## NCU02998 (Nicotinate-nucleotide pyrophosphorylase [carboxylating]), Neurospora crassa [V5IQA5]

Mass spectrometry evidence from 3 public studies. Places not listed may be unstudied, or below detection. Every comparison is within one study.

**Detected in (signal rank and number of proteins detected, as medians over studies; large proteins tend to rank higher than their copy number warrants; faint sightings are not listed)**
- mycelium — #780 of 3600 (1 study)
- cultured cells — #750 of 3200 (2 studies, 470 to 1000)
- conidia — #1100 of 3600 (1 study)